**NVIE_003940 – CBS domain-containing protein in Nitrososphaera viennensis**

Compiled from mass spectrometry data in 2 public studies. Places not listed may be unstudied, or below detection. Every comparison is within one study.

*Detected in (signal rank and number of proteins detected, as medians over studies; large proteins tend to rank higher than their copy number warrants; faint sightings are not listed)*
  cultured cells: #390 of 1100 (2 studies, 190 to 590)

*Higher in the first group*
  Nitrososphaera viennensis strain EN76 cultures | 0.1 mM vs 2 mM inorganic carbon, with catalase | 5.6-fold (n=9)
  Nitrososphaera viennensis strain EN76 cultures | 0.25 mM vs 2 mM inorganic carbon, with catalase | 5.4-fold (n=5)
  Nitrososphaera viennensis strain EN76 cultures | 0.75 mM vs 2 mM inorganic carbon, with catalase | 2.3-fold (n=5)